## Protein content of untreated human MDA-MB-231 triple-negative breast cancer cells [1-363 of 4002]

MDA-MB-231 is a widely used human breast cancer cell line of the triple-negative type, meaning it lacks estrogen and progesterone receptors and HER2 amplification. It has a mesenchymal-like character. Whole-cell extracts of untreated, routinely cultured cells were digested and analysed by label-free proteomics.

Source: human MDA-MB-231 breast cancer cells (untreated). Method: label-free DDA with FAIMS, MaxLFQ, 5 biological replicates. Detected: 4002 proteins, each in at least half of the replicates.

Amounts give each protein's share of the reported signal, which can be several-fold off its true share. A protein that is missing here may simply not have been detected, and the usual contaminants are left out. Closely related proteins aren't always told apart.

rank	gene name	description	share (ppm)	detected in
1	ACTB	Actin, cytoplasmic 1	42000	5/5
2	H2AC18/H2AC11/H2AC14/…	Histone H2A type 2-A	30000	5/5
3	H4C1	Histone H4	25000	5/5
4	ENO1	Alpha-enolase	24000	5/5
5	TUBB4B	Tubulin beta-4B chain	22000	5/5
6	H2BC11	Histone H2B type 1-J	21000	5/5
7	GAPDH	Glyceraldehyde-3-phosphate dehydrogenase	18000	5/5
8	ACTC1/ACTA2/ACTG2/…	Actin, alpha cardiac muscle 1	15000	5/5
9	TUBB	Tubulin beta chain	14000	5/5
10	EEF1A1/EEF1A1P5	Elongation factor 1-alpha 1	14000	5/5
11	PKM	Pyruvate kinase PKM	13000	5/5
12	ANXA2/ANXA2P2	Annexin A2	12000	5/5
13	TUBA1A/TUBA3D/TUBA3C/…	Tubulin alpha-1A chain	11000	5/5
14	VIM	Vimentin	11000	5/5
15	H3C15	Histone H3.2	11000	5/5
16	PGK1	Phosphoglycerate kinase 1	8800	5/5
17	HSP90AA1	Heat shock protein HSP 90-alpha	8600	5/5
18	LDHA	L-lactate dehydrogenase A chain	8500	5/5
19	LGALS1	Galectin-1	7900	5/5
20	TPI1	Triosephosphate isomerase	7800	5/5
21	H1-4/H1-3	Histone H1.4	6400	5/5
22	PFN1	Profilin-1	6200	5/5
23	H2BC12/H2BC12L	Histone H2B type 1-K	5900	5/5
24	HSP90AB1	Heat shock protein HSP 90-beta	5500	5/5
25	ANXA5	Annexin A5	4500	5/5
26	LMNA	Prelamin-A/C	4000	5/5
27	NPM1	Nucleophosmin	4000	5/5
28	RAN	GTP-binding nuclear protein Ran	3800	5/5
29	ACTN4	Alpha-actinin-4	3800	5/5
30	ANXA1	Annexin A1	3700	5/5
31	PRDX1	Peroxiredoxin-1	3600	5/5
32	ALDOA	Fructose-bisphosphate aldolase A	3600	5/5
33	PPIA	Peptidyl-prolyl cis-trans isomerase A	3600	5/5
34	MYH9	Myosin-9	3600	5/5
35	SLC25A5	ADP/ATP translocase 2	3600	5/5
36	TUBA1B	Tubulin alpha-1B chain	3400	5/5
37	MSN	Moesin	3300	5/5
38	HSPA8	Heat shock cognate 71 kDa protein	3300	5/5
39	HNRNPU	Heterogeneous nuclear ribonucleoprotein U	3200	5/5
40	PGAM1	Phosphoglycerate mutase 1	3200	5/5
41	MDH2	Malate dehydrogenase, mitochondrial	3000	5/5
42	KRT18	Keratin, type I cytoskeletal 18	3000	5/5
43	YWHAZ	14-3-3 protein zeta/delta	3000	5/5
44	AHNAK	Neuroblast differentiation-associated protein AHNAK	2800	5/5
45	RPS27A	Ubiquitin-ribosomal protein eS31 fusion protein	2800	5/5
46	HNRNPA1L3/HNRNPA1L2	Heterogeneous nuclear ribonucleoprotein A1-like 3	2700	5/5
47	SFN	14-3-3 protein sigma	2700	5/5
48	EIF4A1	Eukaryotic initiation factor 4A-I	2700	5/5
49	TPM4	Tropomyosin alpha-4 chain	2500	5/5
50	H2AX	Histone H2AX	2500	5/5
51	FLNB	Filamin-B	2400	5/5
52	RPL17	Large ribosomal subunit protein uL22	2400	5/5
53	NME2	Nucleoside diphosphate kinase B	2400	5/5
54	HNRNPC	Heterogeneous nuclear ribonucleoproteins C1/C2	2400	5/5
55	LDHB	L-lactate dehydrogenase B chain	2200	5/5
56	PTBP1	Polypyrimidine tract-binding protein 1	2100	5/5
57	EEF2	Elongation factor 2	2100	5/5
58	CLIC1	Chloride intracellular channel protein 1	2100	5/5
59	FLNA	Filamin-A	2100	5/5
60	HNRNPD	Heterogeneous nuclear ribonucleoprotein D0	2100	5/5
61	CFL1	Cofilin-1	2100	5/5
62	FASN	Fatty acid synthase	2000	5/5
63	HNRNPA2B1	Heterogeneous nuclear ribonucleoproteins A2/B1	2000	5/5
64	KRT8	Keratin, type II cytoskeletal 8	1900	5/5
65	HSP90B1	Endoplasmin	1900	5/5
66	NAMPT	Nicotinamide phosphoribosyltransferase	1800	5/5
67	CSE1L	Exportin-2	1800	5/5
68	TUBA1C	Tubulin alpha-1C chain	1800	5/5
69	CCT2	T-complex protein 1 subunit beta	1800	5/5
70	EEF1G	Elongation factor 1-gamma	1800	5/5
71	HSPA5	Endoplasmic reticulum chaperone BiP	1800	5/5
72	YWHAE	14-3-3 protein epsilon	1700	5/5
73	TXN	Thioredoxin	1700	5/5
74	NAP1L1	Nucleosome assembly protein 1-like 1	1700	5/5
75	RPS11	Small ribosomal subunit protein uS17	1700	5/5
76	HSPD1	60 kDa heat shock protein, mitochondrial	1600	5/5
77	HNRNPH1	Heterogeneous nuclear ribonucleoprotein H	1600	5/5
78	EEF1D	Elongation factor 1-delta	1600	5/5
79	RPS12	Small ribosomal subunit protein eS12	1600	5/5
80	PRDX6	Peroxiredoxin-6	1600	5/5
81	GDI2	Rab GDP dissociation inhibitor beta	1500	5/5
82	RACK1	Small ribosomal subunit protein RACK1	1500	5/5
83	RPS20	Small ribosomal subunit protein uS10	1500	5/5
84	VCP	Transitional endoplasmic reticulum ATPase	1500	5/5
85	EIF5A/EIF5AL1	Eukaryotic translation initiation factor 5A-1	1500	5/5
86	CD44	CD44 antigen	1500	5/5
87	HSPE1	10 kDa heat shock protein, mitochondrial	1500	5/5
88	RPS16	Small ribosomal subunit protein uS9	1400	5/5
89	ATP5F1A	ATP synthase F(1) complex subunit alpha, mitochondrial	1400	5/5
90	KRT7	Keratin, type II cytoskeletal 7	1400	5/5
91	RPL6	Large ribosomal subunit protein eL6	1400	5/5
92	ITGB1	Integrin beta-1	1400	5/5
93	HNRNPK	Heterogeneous nuclear ribonucleoprotein K	1400	5/5
94	WDR1	WD repeat-containing protein 1	1400	5/5
95	RPS3A	Small ribosomal subunit protein eS1	1300	5/5
96	RPL14	Large ribosomal subunit protein eL14	1300	5/5
97	RPS10	Small ribosomal subunit protein eS10	1300	5/5
98	CAP1	Adenylyl cyclase-associated protein 1	1300	5/5
99	NCL	Nucleolin	1300	5/5
100	KRT19	Keratin, type I cytoskeletal 19	1300	5/5
101	RPS2	Small ribosomal subunit protein uS5	1300	5/5
102	ACLY	ATP-citrate synthase	1300	5/5
103	RPL7	Large ribosomal subunit protein uL30	1300	5/5
104	RPS4X	Small ribosomal subunit protein eS4, X isoform	1300	5/5
105	ARF1/ARF3	ADP-ribosylation factor 1	1200	5/5
106	ATP5F1B	ATP synthase F(1) complex subunit beta, mitochondrial	1200	5/5
107	PARK7	Parkinson disease protein 7	1200	5/5
108	CTSD	Cathepsin D	1200	5/5
109	RPS3	Small ribosomal subunit protein uS3	1200	5/5
110	P4HB	Protein disulfide-isomerase	1200	5/5
111	RPS7	Small ribosomal subunit protein eS7	1200	5/5
112	PEBP1	Phosphatidylethanolamine-binding protein 1	1200	5/5
113	MYL6	Myosin light chain 6	1200	5/5
114	RPS14	Small ribosomal subunit protein uS11	1200	5/5
115	CSTB	Cystatin-B	1200	5/5
116	RPLP0/RPLP0P6	Large ribosomal subunit protein uL10	1200	5/5
117	CALR	Calreticulin	1100	5/5
118	CD9	CD9 antigen	1100	5/5
119	HMGB1	High mobility group protein B1	1100	5/5
120	PPP2R1A	Serine/threonine-protein phosphatase 2A 65 kDa regulatory subunit A alpha isoform	1100	5/5
121	HMGA1	High mobility group protein HMG-I/HMG-Y	1100	5/5
122	RPL9	Large ribosomal subunit protein uL6	1100	5/5
123	RPSA/RPSA2	Small ribosomal subunit protein uS2	1100	5/5
124	RPL3	Large ribosomal subunit protein uL3	1100	5/5
125	TKT	Transketolase	1100	5/5
126	FUS	RNA-binding protein FUS	1100	5/5
127	RPL4	Large ribosomal subunit protein uL4	1100	5/5
128	PRKDC	DNA-dependent protein kinase catalytic subunit	1100	5/5
129	VDAC1	Non-selective voltage-gated ion channel VDAC1	1100	5/5
130	EEF1B2	Elongation factor 1-beta	1100	5/5
131	CLTC	Clathrin heavy chain 1	1100	5/5
132	RPS17	Small ribosomal subunit protein eS17	1100	5/5
133	TLN1	Talin-1	1100	5/5
134	TXNDC5	Thioredoxin domain-containing protein 5	1100	5/5
135	HSPA1A/HSPA1B	Heat shock 70 kDa protein 1A	1000	5/5
136	RPL10A	Large ribosomal subunit protein uL1	1000	5/5
137	GSTP1	Glutathione S-transferase P	1000	5/5
138	H2AZ2/H2AZ1	Histone H2A.V	1000	5/5
139	PLEC	Plectin	1000	5/5
140	RAB1B/RAB1C	Ras-related protein Rab-1B	1000	5/5
141	RPS25	Small ribosomal subunit protein eS25	1000	5/5
142	CORO1C	Coronin-1C	1000	5/5
143	RPL22	Large ribosomal subunit protein eL22	1000	5/5
144	IQGAP1	Ras GTPase-activating-like protein IQGAP1	1000	5/5
145	PCBP2	Poly(rC)-binding protein 2	990	5/5
146	CCT6A	T-complex protein 1 subunit zeta	990	5/5
147	CAVIN1	Caveolae-associated protein 1	980	5/5
148	RHOA	Transforming protein RhoA	980	5/5
149	RPS15A	Small ribosomal subunit protein uS8	970	5/5
150	RPL12	Large ribosomal subunit protein uL11	970	5/5
151	RPL19	Large ribosomal subunit protein eL19	960	5/5
152	RPL31	Large ribosomal subunit protein eL31	960	5/5
153	RPL27A	Large ribosomal subunit protein uL15	950	5/5
154	PAFAH1B2	Platelet-activating factor acetylhydrolase IB subunit alpha2	950	5/5
155	RPS18	Small ribosomal subunit protein uS13	950	5/5
156	RANBP1	Ran-specific GTPase-activating protein	950	5/5
157	EHD1	EH domain-containing protein 1	940	5/5
158	CANX	Calnexin	940	5/5
159	PHB2	Prohibitin-2	930	5/5
160	ARHGDIA	Rho GDP-dissociation inhibitor 1	930	5/5
161	SH3BGRL3	SH3 domain-binding glutamic acid-rich-like protein 3	930	5/5
162	RPL27	Large ribosomal subunit protein eL27	920	5/5
163	PCBP1	Poly(rC)-binding protein 1	920	5/5
164	CCT4	T-complex protein 1 subunit delta	920	5/5
165	RPS13	Small ribosomal subunit protein uS15	920	5/5
166	ACTR3	Actin-related protein 3	910	5/5
167	HSPB1	Heat shock protein beta-1	910	5/5
168	RPL35	Large ribosomal subunit protein uL29	910	5/5
169	DDX39B	Spliceosome RNA helicase DDX39B	910	5/5
170	F3	Tissue factor	900	5/5
171	CDC42	Cell division control protein 42 homolog	890	5/5
172	KPNB1	Importin subunit beta-1	890	5/5
173	RPS9	Small ribosomal subunit protein uS4	890	5/5
174	RPL8	Large ribosomal subunit protein uL2	890	5/5
175	GANAB	Neutral alpha-glucosidase AB	880	5/5
176	MIF	Macrophage migration inhibitory factor	880	5/5
177	PDIA3	Protein disulfide-isomerase A3	880	5/5
178	SUMO2	Small ubiquitin-related modifier 2	870	5/5
179	ALYREF	THO complex subunit 4	860	5/5
180	ACTN1	Alpha-actinin-1	860	5/5
181	KRI1	Protein KRI1 homolog	850	5/5
182	S100A4	Protein S100-A4	850	5/5
183	RPL23	Large ribosomal subunit protein uL14	840	5/5
184	ANXA6	Annexin A6	840	5/5
185	TXNRD1	Thioredoxin reductase 1, cytoplasmic	840	5/5
186	PRDX3	Thioredoxin-dependent peroxide reductase, mitochondrial	830	5/5
187	PA2G4	Proliferation-associated protein 2G4	820	5/5
188	GPI	Glucose-6-phosphate isomerase	820	5/5
189	TPD52L2	Tumor protein D54	810	5/5
190	PSMA1	Proteasome subunit alpha type-1	810	5/5
191	RPL11	Large ribosomal subunit protein uL5	800	5/5
192	RPL5	Large ribosomal subunit protein uL18	800	5/5
193	RPL7A	Large ribosomal subunit protein eL8	800	5/5
194	RAB6A	Ras-related protein Rab-6A	780	5/5
195	CAV1	Caveolin-1	780	5/5
196	YWHAQ	14-3-3 protein theta	780	5/5
197	PYGB	Glycogen phosphorylase, brain form	780	5/5
198	CAPNS1	Calpain small subunit 1	780	5/5
199	RPL18	Large ribosomal subunit protein eL18	780	5/5
200	CNN3	Calponin-3	780	5/5
201	RPL30	Large ribosomal subunit protein eL30	770	5/5
202	XRCC6	X-ray repair cross-complementing protein 6	770	5/5
203	GLO1	Lactoylglutathione lyase	770	5/5
204	PSMA6	Proteasome subunit alpha type-6	770	5/5
205	TAGLN2	Transgelin-2	760	5/5
206	BCAP31	B-cell receptor-associated protein 31	760	5/5
207	RPS19	Small ribosomal subunit protein eS19	760	5/5
208	TMPO	Lamina-associated polypeptide 2, isoform alpha	760	5/5
209	PHB1	Prohibitin 1	760	5/5
210	RPL13	Large ribosomal subunit protein eL13	750	5/5
211	EZR	Ezrin	740	5/5
212	PPIB	Peptidyl-prolyl cis-trans isomerase B	740	5/5
213	B2M	Beta-2-microglobulin	740	5/5
214	SPTAN1	Spectrin alpha chain, non-erythrocytic 1	740	5/5
215	ANP32A	Acidic leucine-rich nuclear phosphoprotein 32 family member A	730	5/5
216	RPL15	Large ribosomal subunit protein eL15	720	5/5
217	SLC2A1	Solute carrier family 2, facilitated glucose transporter member 1	720	5/5
218	MYL12B/MYL12A	Myosin regulatory light chain 12B	710	5/5
219	HSP90AB2P	Putative heat shock protein HSP 90-beta 2	710	3/5
220	SFPQ	Splicing factor, proline- and glutamine-rich	700	5/5
221	PTMA	Prothymosin alpha	700	5/5
222	PPA1	Inorganic pyrophosphatase	700	5/5
223	FH	Fumarate hydratase, mitochondrial	690	5/5
224	TCP1	T-complex protein 1 subunit alpha	690	5/5
225	RAC1/RAC3	Ras-related C3 botulinum toxin substrate 1	690	5/5
226	VDAC2	Non-selective voltage-gated ion channel VDAC2	690	5/5
227	EIF3G	Eukaryotic translation initiation factor 3 subunit G	690	5/5
228	MAP1B	Microtubule-associated protein 1B	690	5/5
229	RPL24	Large ribosomal subunit protein eL24	680	5/5
230	LASP1	LIM and SH3 domain protein 1	680	5/5
231	CCT8	T-complex protein 1 subunit theta	680	5/5
232	RPL21	Large ribosomal subunit protein eL21	670	5/5
233	SRSF3	Serine/arginine-rich splicing factor 3	670	5/5
234	CCN1	CCN family member 1	660	5/5
235	SLC25A3	Solute carrier family 25 member 3	660	5/5
236	S100A10	Protein S100-A10	660	5/5
237	PSMA2	Proteasome subunit alpha type-2	660	5/5
238	RPL23A	Large ribosomal subunit protein uL23	660	5/5
239	HDGF	Hepatoma-derived growth factor	650	5/5
240	HNRNPF	Heterogeneous nuclear ribonucleoprotein F	650	5/5
241	LRRC59	Leucine-rich repeat-containing protein 59	650	5/5
242	ANP32E	Acidic leucine-rich nuclear phosphoprotein 32 family member E	650	5/5
243	PAICS	Bifunctional phosphoribosylaminoimidazole carboxylase/phosphoribosylaminoimidazole succinocarboxamide synthetase	650	5/5
244	HNRNPA3	Heterogeneous nuclear ribonucleoprotein A3	650	5/5
245	RBMX	RNA-binding motif protein, X chromosome	650	5/5
246	SETSIP	Protein SETSIP	650	5/5
247	ARHGDIB	Rho GDP-dissociation inhibitor 2	640	5/5
248	PSMA5	Proteasome subunit alpha type-5	640	5/5
249	TGM2	Protein-glutamine gamma-glutamyltransferase 2	640	5/5
250	G6PD	Glucose-6-phosphate 1-dehydrogenase	640	5/5
251	PLS3	Plastin-3	640	5/5
252	GOT2	Aspartate aminotransferase, mitochondrial	630	5/5
253	DEK	Protein DEK	630	5/5
254	PLIN3	Perilipin-3	630	5/5
255	RPS6	Small ribosomal subunit protein eS6	630	5/5
256	DSTN	Destrin	620	5/5
257	HMGB2	High mobility group protein B2	620	5/5
258	SERPINH1	Serpin H1	620	5/5
259	RPL34	Large ribosomal subunit protein eL34	620	5/5
260	KIFC1	Kinesin-like protein KIFC1	620	5/5
261	CYB5R3	NADH-cytochrome b5 reductase 3	620	5/5
262	DDX5	Probable ATP-dependent RNA helicase DDX5	620	5/5
263	HMGB3	High mobility group protein B3	620	5/5
264	CDC37	Hsp90 co-chaperone Cdc37	610	5/5
265	EFTUD2	116 kDa U5 small nuclear ribonucleoprotein component	610	5/5
266	HNRNPAB	Heterogeneous nuclear ribonucleoprotein A/B	610	5/5
267	EIF6	Eukaryotic translation initiation factor 6	600	5/5
268	PTGES3	Prostaglandin E synthase 3	600	5/5
269	SOD1	Superoxide dismutase [Cu-Zn]	600	5/5
270	RPS5	Small ribosomal subunit protein uS7	600	5/5
271	TUBB2A	Tubulin beta-2A chain	600	5/5
272	MDH1	Malate dehydrogenase, cytoplasmic	600	5/5
273	DYNC1H1	Cytoplasmic dynein 1 heavy chain 1	590	5/5
274	AHCY	Adenosylhomocysteinase	590	5/5
275	RPS8	Small ribosomal subunit protein eS8	580	5/5
276	CAPZA1	F-actin-capping protein subunit alpha-1	580	5/5
277	HLA-A	HLA class I histocompatibility antigen, A alpha chain	570	5/5
278	SNRPE	Small nuclear ribonucleoprotein E	570	5/5
279	DPYSL2	Dihydropyrimidinase-related protein 2	570	5/5
280	PGD	6-phosphogluconate dehydrogenase, decarboxylating	560	5/5
281	SNRPB/SNRPN	Small nuclear ribonucleoprotein-associated proteins B and B'	560	5/5
282	SUB1	Activated RNA polymerase II transcriptional coactivator p15	560	5/5
283	GLUD1/GLUD2	Glutamate dehydrogenase 1, mitochondrial	560	5/5
284	PRDX2	Peroxiredoxin-2	560	5/5
285	PABPC1	Polyadenylate-binding protein 1	560	5/5
286	RNH1	Ribonuclease inhibitor	560	5/5
287	SYNCRIP	Heterogeneous nuclear ribonucleoprotein Q	560	5/5
288	ARF4	ADP-ribosylation factor 4	550	5/5
289	HSPA9	Stress-70 protein, mitochondrial	550	5/5
290	PSMA4	Proteasome subunit alpha type-4	550	5/5
291	MAPRE1	Microtubule-associated protein RP/EB family member 1	550	5/5
292	CACYBP	Calcyclin-binding protein	550	5/5
293	PCNA	Proliferating cell nuclear antigen	550	5/5
294	CAPN2	Calpain-2 catalytic subunit	540	5/5
295	CLIC4	Chloride intracellular channel protein 4	540	5/5
296	XRCC5	X-ray repair cross-complementing protein 5	540	5/5
297	NACA	Nascent polypeptide-associated complex subunit alpha, muscle-specific form	540	5/5
298	YWHAB	14-3-3 protein beta/alpha	530	5/5
299	MAP4	Microtubule-associated protein	530	5/5
300	TARS1	Threonine--tRNA ligase 1, cytoplasmic	530	5/5
301	ANXA3	Annexin A3	530	5/5
302	PPP2CA	Serine/threonine-protein phosphatase 2A catalytic subunit alpha isoform	530	5/5
303	PSMD2	26S proteasome non-ATPase regulatory subunit 2	530	5/5
304	CPNE1	Copine-1	520	5/5
305	AHSA1	Activator of 90 kDa heat shock protein ATPase homolog 1	520	5/5
306	NEDD4	E3 ubiquitin-protein ligase NEDD4	520	5/5
307	ILF2	Interleukin enhancer-binding factor 2	520	5/5
308	PFKP	ATP-dependent 6-phosphofructokinase, platelet type	520	5/5
309	NIBAN2	Protein Niban 2	520	5/5
310	TPT1	Translationally-controlled tumor protein	520	5/5
311	UBE2N/UBE2NL	Ubiquitin-conjugating enzyme E2 N	510	5/5
312	ERP29	Endoplasmic reticulum resident protein 29	510	5/5
313	CCT3	T-complex protein 1 subunit gamma	510	5/5
314	EIF4H	Eukaryotic translation initiation factor 4H	510	5/5
315	PSMB3	Proteasome subunit beta type-3	500	5/5
316	GSTO1	Glutathione S-transferase omega-1	500	5/5
317	SRSF7	Serine/arginine-rich splicing factor 7	500	5/5
318	CYCS	Cytochrome c	500	5/5
319	NT5E	5'-nucleotidase	490	5/5
320	YBX1	Y-box-binding protein 1	490	5/5
321	COTL1	Coactosin-like protein	490	5/5
322	ILF3	Interleukin enhancer-binding factor 3	490	5/5
323	WARS1	Tryptophan--tRNA ligase, cytoplasmic	490	5/5
324	STMN1	Stathmin	490	5/5
325	PSMB2	Proteasome subunit beta type-2	490	5/5
326	NUDC	Nuclear migration protein nudC	480	5/5
327	PDLIM1	PDZ and LIM domain protein 1	480	5/5
328	VCL	Vinculin	480	5/5
329	RPL38	Large ribosomal subunit protein eL38	480	5/5
330	CAPZB	F-actin-capping protein subunit beta	480	5/5
331	ANP32B	Acidic leucine-rich nuclear phosphoprotein 32 family member B	480	5/5
332	PRKCSH	Glucosidase 2 subunit beta	480	5/5
333	IMPDH2	Inosine-5'-monophosphate dehydrogenase 2	480	5/5
334	CCT7	T-complex protein 1 subunit eta	480	5/5
335	ENO2	Gamma-enolase	480	5/5
336	HNRNPM	Heterogeneous nuclear ribonucleoprotein M	470	5/5
337	RPN1	Dolichyl-diphosphooligosaccharide--protein glycosyltransferase subunit 1	470	5/5
338	FAU	Ubiquitin-like FUBI-ribosomal protein eS30 fusion protein	470	5/5
339	RAB11B/RAB11A	Ras-related protein Rab-11B	470	5/5
340	SRSF6	Serine/arginine-rich splicing factor 6	470	5/5
341	KTN1	Kinectin	470	5/5
342	SND1	Staphylococcal nuclease domain-containing protein 1	470	5/5
343	NDRG1	Protein NDRG1	470	5/5
344	RPL10	Large ribosomal subunit protein uL16	470	5/5
345	IPO5	Importin-5	470	5/5
346	UBA1	Ubiquitin-like modifier-activating enzyme 1	460	5/5
347	HNRNPL	Heterogeneous nuclear ribonucleoprotein L	460	5/5
348	PSMD7	26S proteasome non-ATPase regulatory subunit 7	460	5/5
349	CDK1	Cyclin-dependent kinase 1	460	5/5
350	RPL26	Large ribosomal subunit protein uL24	460	5/5
351	FLOT1	Flotillin-1	460	5/5
352	SERBP1	SERPINE1 mRNA-binding protein 1	460	5/5
353	KPNA2	Importin subunit alpha-1	460	5/5
354	CCT5	T-complex protein 1 subunit epsilon	460	5/5
355	ERO1A	ERO1-like protein alpha	450	5/5
356	SNRPD1	Small nuclear ribonucleoprotein Sm D1	450	5/5
357	ATIC	Bifunctional purine biosynthesis protein ATIC	450	5/5
358	SEPTIN9	Septin-9	450	5/5
359	RPL36AL	Ribosomal protein eL42-like	450	5/5
360	HINT1	Adenosine 5'-monophosphoramidase HINT1	440	5/5
361	TBCA	Tubulin-specific chaperone A	440	5/5
362	SLC25A6	ADP/ATP translocase 3	440	5/5
363	TPM3	Tropomyosin 3	440	5/5

Cytoskeletal proteins (actin, tubulins, vimentin), core histones and glycolytic enzymes such as enolase, GAPDH, pyruvate kinase and lactate dehydrogenase A lead the list, as expected for a fast-growing cultured line. Vimentin ranks high, which fits the mesenchymal-like profile of this line, while the epithelial keratin KRT18 is also present, as expected for a carcinoma-derived line.